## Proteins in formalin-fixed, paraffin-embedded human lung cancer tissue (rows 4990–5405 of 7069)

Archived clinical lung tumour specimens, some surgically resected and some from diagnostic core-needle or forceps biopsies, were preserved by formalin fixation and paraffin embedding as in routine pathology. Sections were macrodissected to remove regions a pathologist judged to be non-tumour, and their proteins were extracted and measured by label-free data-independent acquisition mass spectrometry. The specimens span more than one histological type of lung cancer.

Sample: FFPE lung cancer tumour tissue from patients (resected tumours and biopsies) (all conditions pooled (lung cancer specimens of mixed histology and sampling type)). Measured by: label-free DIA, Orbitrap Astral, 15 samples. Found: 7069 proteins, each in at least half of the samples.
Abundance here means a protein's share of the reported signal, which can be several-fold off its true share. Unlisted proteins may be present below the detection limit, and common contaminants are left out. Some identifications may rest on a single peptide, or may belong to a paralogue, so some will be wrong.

| Rank | Gene name | Accession | Abundance (ppm) |
| --- | --- | --- | --- |
| 4990 | NCDN | Q9UBB6 | 12 |
| 4991 | PTPN2 | P17706 | 12 |
| 4992 | NDNF | Q8TB73 | 12 |
| 4993 | ATXN10 | Q9UBB4 | 12 |
| 4994 | FOXK2 | Q01167 | 12 |
| 4995 | SELENOP | P49908 | 12 |
| 4996 | MOCS2 | MOCS2 | 12 |
| 4997 | TRIM38 | O00635 | 12 |
| 4998 | ANK2 | Q01484 | 12 |
| 4999 | SLC7A5 | Q01650 | 12 |
| 5000 | USP10 | Q14694 | 12 |
| 5001 | ARID3A | Q99856 | 12 |
| 5002 | FKBP8 | Q14318 | 12 |
| 5003 | SNCA | P37840 | 12 |
| 5004 | SMTN | P53814 | 12 |
| 5005 | SLIT3 | O75094 | 12 |
| 5006 | MAP2K7 | O14733 | 12 |
| 5007 | ACYP1 | P07311 | 12 |
| 5008 | DCLK1 | O15075 | 12 |
| 5009 | ADPRH | P54922 | 12 |
| 5010 | TIMM21 | Q9BVV7 | 12 |
| 5011 | POMP | Q9Y244 | 12 |
| 5012 | LOX | P28300 | 12 |
| 5013 | UTP18 | Q9Y5J1 | 12 |
| 5014 | PLCD1 | P51178 | 12 |
| 5015 | MAPKAPK3 | Q16644 | 12 |
| 5016 | ACOT8 | O14734 | 12 |
| 5017 | ABCF3 | Q9NUQ8 | 12 |
| 5018 | PANK4 | Q9NVE7 | 12 |
| 5019 | PHLDA3 | Q9Y5J5 | 12 |
| 5020 | OSBPL2 | Q9H1P3 | 12 |
| 5021 | UBE4A | Q14139 | 12 |
| 5022 | WDR54 | Q9H977 | 12 |
| 5023 | PTDSS2 | Q9BVG9 | 12 |
| 5024 | RHBDF2 | Q6PJF5 | 12 |
| 5025 | ILKAP | Q9H0C8 | 12 |
| 5026 | MAB21L4 | Q08AI8 | 12 |
| 5027 | TEX264 | Q9Y6I9 | 12 |
| 5028 | MRPS7 | Q9Y2R9 | 12 |
| 5029 | GDE1 | Q9NZC3 | 12 |
| 5030 | POLR3B | Q9NW08 | 12 |
| 5031 | FMN1 | Q68DA7 | 12 |
| 5032 | MZT1 | Q08AG7 | 12 |
| 5033 | TSR1 | Q2NL82 | 12 |
| 5034 | PLSCR4 | Q9NRQ2 | 12 |
| 5035 | ITGB4 | P16144 | 12 |
| 5036 | SPARCL1 | Q14515 | 12 |
| 5037 | SCLY | Q96I15 | 12 |
| 5038 | AGO2 | Q9UKV8 | 12 |
| 5039 | SRPX2 | O60687 | 12 |
| 5040 | TMLHE | Q9NVH6 | 12 |
| 5041 | HSPBP1 | Q9NZL4 | 12 |
| 5042 | SHTN1 | A0MZ66 | 12 |
| 5043 | XPC | Q01831 | 12 |
| 5044 | MRTFB | Q9ULH7 | 12 |
| 5045 | NFIX | Q14938 | 12 |
| 5046 | NVL | O15381 | 12 |
| 5047 | BRD7 | Q9NPI1 | 12 |
| 5048 | FBXL8 | Q96CD0 | 12 |
| 5049 | NOL7 | Q9UMY1 | 12 |
| 5050 | SMIM1 | B2RUZ4 | 12 |
| 5051 | ERCC1 | P07992 | 12 |
| 5052 | EPN2 | O95208 | 12 |
| 5053 | JAK1 | P23458 | 12 |
| 5054 | TXLNG | Q9NUQ3 | 12 |
| 5055 | NLRP2 | Q9NX02 | 12 |
| 5056 | TIMM17B | O60830 | 12 |
| 5057 | WDR91 | A4D1P6 | 12 |
| 5058 | TBCK | Q8TEA7 | 12 |
| 5059 | ISCA2 | Q86U28 | 12 |
| 5060 | RDH13 | Q8NBN7 | 12 |
| 5061 | HOMER3 | Q9NSC5 | 12 |
| 5062 | AATF | Q9NY61 | 12 |
| 5063 | RASAL3 | Q86YV0 | 12 |
| 5064 | COMMD1 | Q8N668 | 12 |
| 5065 | TRIO | O75962 | 12 |
| 5066 | YARS2 | Q9Y2Z4 | 12 |
| 5067 | FRMD8 | Q9BZ67 | 12 |
| 5068 | GZMM | P51124 | 12 |
| 5069 | TTC19 | Q6DKK2 | 12 |
| 5070 | LAMA2 | P24043 | 12 |
| 5071 | PSMG2 | Q969U7 | 12 |
| 5072 | GORASP1 | Q9BQQ3 | 12 |
| 5073 | ORMDL3 | Q8N138 | 12 |
| 5074 | EPHB4 | P54760 | 12 |
| 5075 | NADSYN1 | Q6IA69 | 12 |
| 5076 | MMS19 | Q96T76 | 12 |
| 5077 | SPATA18 | Q8TC71 | 12 |
| 5078 | UTP4 | Q969X6 | 12 |
| 5079 | DDX58 | DDX58 | 12 |
| 5080 | SNX21 | Q969T3 | 12 |
| 5081 | TRIP4 | Q15650 | 12 |
| 5082 | SEC14L2 | O76054 | 12 |
| 5083 | GTF3C3 | Q9Y5Q9 | 12 |
| 5084 | EIF4E2 | O60573 | 12 |
| 5085 | GTF2F1 | P35269 | 12 |
| 5086 | GATB | O75879 | 12 |
| 5087 | MPRIP | Q6WCQ1 | 12 |
| 5088 | DNAJA3 | Q96EY1 | 12 |
| 5089 | LUC7L | Q9NQ29 | 12 |
| 5090 | MICALL2 | Q8IY33 | 12 |
| 5091 | GTPBP4 | Q9BZE4 | 12 |
| 5092 | MARS2 | Q96GW9 | 12 |
| 5093 | DPP9 | Q86TI2 | 12 |
| 5094 | NOP10 | Q9NPE3 | 12 |
| 5095 | QPCTL | Q9NXS2 | 12 |
| 5096 | NEDD4L | Q96PU5 | 12 |
| 5097 | ADAP1 | O75689 | 12 |
| 5098 | OXR1 | Q8N573 | 11 |
| 5099 | TRAF7 | Q6Q0C0 | 11 |
| 5100 | MOCS3 | O95396 | 11 |
| 5101 | MME | P08473 | 11 |
| 5102 | CXADR | P78310 | 11 |
| 5103 | INIP | Q9NRY2 | 11 |
| 5104 | SKAP2 | O75563 | 11 |
| 5105 | C1GALT1C1 | Q96EU7 | 11 |
| 5106 | PPBP | P02775 | 11 |
| 5107 | FNDC1 | Q4ZHG4 | 11 |
| 5108 | TMF1 | P82094 | 11 |
| 5109 | FYTTD1 | Q96QD9 | 11 |
| 5110 | CXCL14 | O95715 | 11 |
| 5111 | SGF29 | Q96ES7 | 11 |
| 5112 | RIOK3 | O14730 | 11 |
| 5113 | PTPRJ | Q12913 | 11 |
| 5114 | TRAF2 | Q12933 | 11 |
| 5115 | NRDC | O43847 | 11 |
| 5116 | SLC9A6 | Q92581 | 11 |
| 5117 | CDKN1B | P46527 | 11 |
| 5118 | CORO2B | Q9UQ03 | 11 |
| 5119 | PPP4R1 | Q8TF05 | 11 |
| 5120 | INTS11 | Q5TA45 | 11 |
| 5121 | SLCO2A1 | Q92959 | 11 |
| 5122 | FKRP | Q9H9S5 | 11 |
| 5123 | CTDP1 | Q9Y5B0 | 11 |
| 5124 | NUPR1 | O60356 | 11 |
| 5125 | USP15 | Q9Y4E8 | 11 |
| 5126 | ZNF706 | Q9Y5V0 | 11 |
| 5127 | MBD2 | Q9UBB5 | 11 |
| 5128 | PGLYRP2 | Q96PD5 | 11 |
| 5129 | GIPC2 | Q8TF65 | 11 |
| 5130 | VKORC1L1 | Q8N0U8 | 11 |
| 5131 | YTHDC2 | Q9H6S0 | 11 |
| 5132 | CARD8 | Q9Y2G2 | 11 |
| 5133 | WTAP | Q15007 | 11 |
| 5134 | CDK7 | P50613 | 11 |
| 5135 | MYO18A | MYO18A | 11 |
| 5136 | NIFK | Q9BYG3 | 11 |
| 5137 | MTURN | Q8N3F0 | 11 |
| 5138 | CPZ | Q66K79 | 11 |
| 5139 | ARL15 | Q9NXU5 | 11 |
| 5140 | COG1 | Q8WTW3 | 11 |
| 5141 | TRAPPC6B | Q86SZ2 | 11 |
| 5142 | TRMT61A | Q96FX7 | 11 |
| 5143 | TOP3B | O95985 | 11 |
| 5144 | ITIH5 | Q86UX2 | 11 |
| 5145 | TLE3 | Q04726 | 11 |
| 5146 | WDR48 | Q8TAF3 | 11 |
| 5147 | CDK4 | P11802 | 11 |
| 5148 | PLSCR3 | Q9NRY6 | 11 |
| 5149 | NRM | Q8IXM6 | 11 |
| 5150 | TUBB4A | P04350 | 11 |
| 5151 | COQ7 | Q99807 | 11 |
| 5152 | VPS50 | Q96JG6 | 11 |
| 5153 | HMGN3 | Q15651 | 11 |
| 5154 | MPI | P34949 | 11 |
| 5155 | FAM241A | Q8N8J7 | 11 |
| 5156 | CPN2 | P22792 | 11 |
| 5157 | IFT81 | Q8WYA0 | 11 |
| 5158 | SLC25A46 | Q96AG3 | 11 |
| 5159 | MST1R | Q04912 | 11 |
| 5160 | KRI1 | Q8N9T8 | 11 |
| 5161 | SRXN1 | Q9BYN0 | 11 |
| 5162 | MICU1 | Q9BPX6 | 11 |
| 5163 | STON2 | Q8WXE9 | 11 |
| 5164 | SIRT2 | Q8IXJ6 | 11 |
| 5165 | ARMH3 | Q5T2E6 | 11 |
| 5166 | SLC15A4 | Q8N697 | 11 |
| 5167 | KAT7 | O95251 | 11 |
| 5168 | HIP1R | O75146 | 11 |
| 5169 | THOC6 | Q86W42 | 11 |
| 5170 | METTL13 | Q8N6R0 | 11 |
| 5171 | PLAT | P00750 | 11 |
| 5172 | KHDC4 | Q7Z7F0 | 11 |
| 5173 | MSRA | Q9UJ68 | 11 |
| 5174 | SLC30A6 | Q6NXT4 | 11 |
| 5175 | IFT172 | Q9UG01 | 11 |
| 5176 | FILIP1L | Q4L180 | 11 |
| 5177 | SYMPK | Q92797 | 11 |
| 5178 | INO80C | Q6PI98 | 11 |
| 5179 | AHCTF1 | Q8WYP5 | 11 |
| 5180 | AOX1 | Q06278 | 11 |
| 5181 | STXBP5 | Q5T5C0 | 11 |
| 5182 | RNF113A | O15541 | 11 |
| 5183 | MICU2 | Q8IYU8 | 11 |
| 5184 | PAXBP1 | Q9Y5B6 | 11 |
| 5185 | PEX1 | O43933 | 11 |
| 5186 | CEBPZ | Q03701 | 11 |
| 5187 | FAM174A | Q8TBP5 | 11 |
| 5188 | SLC25A29 | Q8N8R3 | 11 |
| 5189 | PPAT | Q06203 | 11 |
| 5190 | RBM10 | RBM10 | 11 |
| 5191 | HGSNAT | Q68CP4 | 11 |
| 5192 | MOCS1 | Q9NZB8 | 11 |
| 5193 | SAP30BP | Q9UHR5 | 11 |
| 5194 | DHX36 | Q9H2U1 | 11 |
| 5195 | MAN1B1 | Q9UKM7 | 11 |
| 5196 | SAMSN1 | Q9NSI8 | 11 |
| 5197 | GSDME | O60443 | 11 |
| 5198 | UHRF1BP1L | UHRF1BP1L | 11 |
| 5199 | PTPRA | P18433 | 11 |
| 5200 | LMBRD1 | Q9NUN5 | 11 |
| 5201 | EIPR1 | Q53HC9 | 11 |
| 5202 | C5orf51 | C5orf51 | 11 |
| 5203 | GPN1 | Q9HCN4 | 11 |
| 5204 | FBXL20 | Q96IG2 | 11 |
| 5205 | INPPL1 | O15357 | 11 |
| 5206 | MTMR6 | Q9Y217 | 11 |
| 5207 | RNF181 | Q9P0P0 | 11 |
| 5208 | NOL4L | Q96MY1 | 11 |
| 5209 | NTPCR | Q9BSD7 | 11 |
| 5210 | ZMYND11 | Q15326 | 11 |
| 5211 | SLC39A14 | Q15043 | 11 |
| 5212 | SRP19 | P09132 | 11 |
| 5213 | GEMIN7 | Q9H840 | 11 |
| 5214 | EIF2D | P41214 | 11 |
| 5215 | NXN | Q6DKJ4 | 11 |
| 5216 | HOPX | Q9BPY8 | 11 |
| 5217 | TFAP4 | Q01664 | 11 |
| 5218 | OSTC | Q9NRP0 | 11 |
| 5219 | RARRES2 | Q99969 | 11 |
| 5220 | DENND2B | P78524 | 11 |
| 5221 | MRPL33 | O75394 | 11 |
| 5222 | CAMSAP1 | Q5T5Y3 | 11 |
| 5223 | DNTTIP2 | Q5QJE6 | 11 |
| 5224 | EGLN1 | Q9GZT9 | 11 |
| 5225 | WDR24 | Q96S15 | 11 |
| 5226 | ZBP1 | Q9H171 | 11 |
| 5227 | BRD3 | Q15059 | 11 |
| 5228 | PPFIBP1 | Q86W92 | 11 |
| 5229 | GPC1 | P35052 | 11 |
| 5230 | CRB3 | Q9BUF7 | 11 |
| 5231 | DNAJC19 | Q96DA6 | 11 |
| 5232 | CCL14 | Q16627 | 11 |
| 5233 | CTDSP1 | Q9GZU7 | 11 |
| 5234 | APPL2 | Q8NEU8 | 11 |
| 5235 | GATAD2A | Q86YP4 | 11 |
| 5236 | SLC35E1 | Q96K37 | 11 |
| 5237 | PLEKHF1 | Q96S99 | 11 |
| 5238 | NEU1 | Q99519 | 11 |
| 5239 | POLR2G | P62487 | 11 |
| 5240 | AJUBA | Q96IF1 | 11 |
| 5241 | GABARAPL2 | P60520 | 11 |
| 5242 | ATG7 | O95352 | 11 |
| 5243 | CGAS | Q8N884 | 11 |
| 5244 | HELZ | P42694 | 11 |
| 5245 | SGTA | O43765 | 11 |
| 5246 | ADSS1 | Q8N142 | 11 |
| 5247 | MAN1A2 | O60476 | 11 |
| 5248 | MYO5A | Q9Y4I1 | 11 |
| 5249 | CCDC102A | Q96A19 | 11 |
| 5250 | DOCK1 | Q14185 | 10 |
| 5251 | NDUFA11 | Q86Y39 | 10 |
| 5252 | MYO5C | Q9NQX4 | 10 |
| 5253 | MRPS18C | Q9Y3D5 | 10 |
| 5254 | NOP16 | Q9Y3C1 | 10 |
| 5255 | MAPK8 | P45983 | 10 |
| 5256 | UBXN7 | O94888 | 10 |
| 5257 | TTC17 | Q96AE7 | 10 |
| 5258 | DOK1 | Q99704 | 10 |
| 5259 | METTL14 | Q9HCE5 | 10 |
| 5260 | FAM210A | Q96ND0 | 10 |
| 5261 | NUP153 | P49790 | 10 |
| 5262 | SGMS1 | Q86VZ5 | 10 |
| 5263 | USP47 | Q96K76 | 10 |
| 5264 | EHMT2 | Q96KQ7 | 10 |
| 5265 | CDA | P32320 | 10 |
| 5266 | MED1 | Q15648 | 10 |
| 5267 | ATP9B | O43861 | 10 |
| 5268 | IPO4 | Q8TEX9 | 10 |
| 5269 | RRP1B | Q14684 | 10 |
| 5270 | NAIP | Q13075 | 10 |
| 5271 | HAAO | P46952 | 10 |
| 5272 | CNIH4 | Q9P003 | 10 |
| 5273 | TSC22D4 | Q9Y3Q8 | 10 |
| 5274 | XPO5 | Q9HAV4 | 10 |
| 5275 | NAT14 | Q8WUY8 | 10 |
| 5276 | JUND | P17535 | 10 |
| 5277 | MKRN1 | Q9UHC7 | 10 |
| 5278 | BAZ2A | Q9UIF9 | 10 |
| 5279 | IGSF3 | O75054 | 10 |
| 5280 | ATG9A | Q7Z3C6 | 10 |
| 5281 | THBS3 | P49746 | 10 |
| 5282 | SIDT2 | Q8NBJ9 | 10 |
| 5283 | NFIB | O00712 | 10 |
| 5284 | FEZ2 | Q9UHY8 | 10 |
| 5285 | TACC2 | O95359 | 10 |
| 5286 | ASPSCR1 | Q9BZE9 | 10 |
| 5287 | POP1 | Q99575 | 10 |
| 5288 | HARS2 | P49590 | 10 |
| 5289 | WASHC1 | A8K0Z3 | 10 |
| 5290 | WIZ | O95785 | 10 |
| 5291 | MMP1 | P03956 | 10 |
| 5292 | ZMIZ1 | Q9ULJ6 | 10 |
| 5293 | IRF2BPL | Q9H1B7 | 10 |
| 5294 | CXXC1 | Q9P0U4 | 10 |
| 5295 | RAF1 | P04049 | 10 |
| 5296 | TRMT1L | Q7Z2T5 | 10 |
| 5297 | WDR43 | Q15061 | 10 |
| 5298 | LECT2 | O14960 | 10 |
| 5299 | TCF25 | Q9BQ70 | 10 |
| 5300 | SPTBN2 | O15020 | 10 |
| 5301 | KATNA1 | O75449 | 10 |
| 5302 | SIN3A | Q96ST3 | 10 |
| 5303 | ESRP1 | Q6NXG1 | 10 |
| 5304 | DNAJC1 | Q96KC8 | 10 |
| 5305 | USP24 | Q9UPU5 | 10 |
| 5306 | MTSS1 | O43312 | 10 |
| 5307 | ERBB2 | P04626 | 10 |
| 5308 | BUD23 | O43709 | 10 |
| 5309 | CARD19 | Q96LW7 | 10 |
| 5310 | MRPL15 | Q9P015 | 10 |
| 5311 | LARP7 | Q4G0J3 | 10 |
| 5312 | SARAF | Q96BY9 | 10 |
| 5313 | CRNKL1 | Q9BZJ0 | 10 |
| 5314 | ACAP1 | Q15027 | 10 |
| 5315 | DCAF13 | Q9NV06 | 10 |
| 5316 | UTP3 | Q9NQZ2 | 10 |
| 5317 | ABCB10 | Q9NRK6 | 10 |
| 5318 | LGALSL | Q3ZCW2 | 10 |
| 5319 | NPL | Q9BXD5 | 10 |
| 5320 | GLCCI1 | Q86VQ1 | 10 |
| 5321 | SEC14L4 | Q9UDX3 | 10 |
| 5322 | SVIL | O95425 | 10 |
| 5323 | CDC26 | Q8NHZ8 | 10 |
| 5324 | CAMK1D | Q8IU85 | 10 |
| 5325 | SPG7 | Q9UQ90 | 10 |
| 5326 | GALNT6 | Q8NCL4 | 10 |
| 5327 | TRMT5 | Q32P41 | 10 |
| 5328 | USF1 | P22415 | 9.9 |
| 5329 | COLEC12 | Q5KU26 | 9.9 |
| 5330 | PXMP4 | Q9Y6I8 | 9.9 |
| 5331 | LRMDA | Q9H2I8 | 9.9 |
| 5332 | CERT1 | Q9Y5P4 | 9.9 |
| 5333 | MYL6B | P14649 | 9.9 |
| 5334 | IGLC7 | A0M8Q6 | 9.9 |
| 5335 | HGH1 | Q9BTY7 | 9.9 |
| 5336 | NOC2L | Q9Y3T9 | 9.9 |
| 5337 | TBC1D1 | Q86TI0 | 9.9 |
| 5338 | DNM1 | Q05193 | 9.9 |
| 5339 | HK2 | P52789 | 9.9 |
| 5340 | DOCK4 | Q8N1I0 | 9.9 |
| 5341 | UBE2H | P62256 | 9.9 |
| 5342 | MST1 | P26927 | 9.9 |
| 5343 | GBF1 | Q92538 | 9.9 |
| 5344 | RANBP6 | O60518 | 9.9 |
| 5345 | MORC3 | Q14149 | 9.9 |
| 5346 | HPS3 | Q969F9 | 9.9 |
| 5347 | KIAA1217 | Q5T5P2 | 9.9 |
| 5348 | ZFYVE26 | Q68DK2 | 9.9 |
| 5349 | FAM20B | O75063 | 9.9 |
| 5350 | KIDINS220 | Q9ULH0 | 9.9 |
| 5351 | RSPRY1 | Q96DX4 | 9.9 |
| 5352 | THEM4 | Q5T1C6 | 9.9 |
| 5353 | IMP4 | Q96G21 | 9.8 |
| 5354 | PIK3C3 | Q8NEB9 | 9.8 |
| 5355 | UBE3C | Q15386 | 9.8 |
| 5356 | FAM168A | Q92567 | 9.8 |
| 5357 | CIAO2B | Q9Y3D0 | 9.8 |
| 5358 | HDAC4 | P56524 | 9.8 |
| 5359 | IPO13 | O94829 | 9.8 |
| 5360 | TIMP2 | P16035 | 9.8 |
| 5361 | GOLGA4 | Q13439 | 9.8 |
| 5362 | ZNF22 | P17026 | 9.8 |
| 5363 | TTC7B | Q86TV6 | 9.8 |
| 5364 | B4GALNT3 | Q6L9W6 | 9.8 |
| 5365 | IGFBP4 | P22692 | 9.8 |
| 5366 | CBLL1 | Q75N03 | 9.8 |
| 5367 | C1GALT1 | Q9NS00 | 9.8 |
| 5368 | PPP3CC | P48454 | 9.8 |
| 5369 | CYLD | Q9NQC7 | 9.8 |
| 5370 | GEMIN2 | O14893 | 9.8 |
| 5371 | TRAPPC10 | P48553 | 9.8 |
| 5372 | SETD3 | Q86TU7 | 9.8 |
| 5373 | ACYP2 | P14621 | 9.8 |
| 5374 | TBC1D2B | Q9UPU7 | 9.8 |
| 5375 | NMD3 | Q96D46 | 9.7 |
| 5376 | FBLN7 | Q53RD9 | 9.7 |
| 5377 | PHKA1 | P46020 | 9.7 |
| 5378 | POF1B | Q8WVV4 | 9.7 |
| 5379 | TMEM115 | Q12893 | 9.7 |
| 5380 | SPRYD7 | Q5W111 | 9.7 |
| 5381 | MTMR14 | Q8NCE2 | 9.7 |
| 5382 | RCSD1 | Q6JBY9 | 9.7 |
| 5383 | PCTP | Q9UKL6 | 9.7 |
| 5384 | TIMMDC1 | Q9NPL8 | 9.7 |
| 5385 | TBC1D22A | Q8WUA7 | 9.7 |
| 5386 | ASH2L | Q9UBL3 | 9.7 |
| 5387 | SORT1 | Q99523 | 9.7 |
| 5388 | GPS2 | Q13227 | 9.7 |
| 5389 | HBZ | P02008 | 9.7 |
| 5390 | TOP3A | Q13472 | 9.7 |
| 5391 | BAIAP2L1 | Q9UHR4 | 9.7 |
| 5392 | LGALS8 | O00214 | 9.6 |
| 5393 | COMMD3 | Q9UBI1 | 9.6 |
| 5394 | SMAD2 | Q15796 | 9.6 |
| 5395 | GYPA | P02724 | 9.6 |
| 5396 | F11 | P03951 | 9.6 |
| 5397 | CDK9 | P50750 | 9.6 |
| 5398 | ARHGAP27 | Q6ZUM4 | 9.6 |
| 5399 | ARSD | P51689 | 9.5 |
| 5400 | SLIT1 | O75093 | 9.5 |
| 5401 | RTN2 | O75298 | 9.5 |
| 5402 | FAM98C | Q17RN3 | 9.5 |
| 5403 | GTF2B | Q00403 | 9.5 |
| 5404 | NAV1 | Q8NEY1 | 9.5 |
| 5405 | SBF2 | Q86WG5 | 9.5 |